== Triticum aestivum TRAES_3BF052000020CFD_c1 (PB1 domain-containing protein) ==

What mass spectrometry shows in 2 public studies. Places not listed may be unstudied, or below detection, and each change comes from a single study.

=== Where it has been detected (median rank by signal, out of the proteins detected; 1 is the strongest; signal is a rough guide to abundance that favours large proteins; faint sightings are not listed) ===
• starchy endosperm	rank 140 of 830 (1 study)
• sub-aleurone	rank 240 of 710 (1 study)
• aleurone	rank 260 of 810 (1 study)
• endosperm transfer cells	rank 350 of 900 (1 study)
• root	rank 1500 of 6100 (1 study)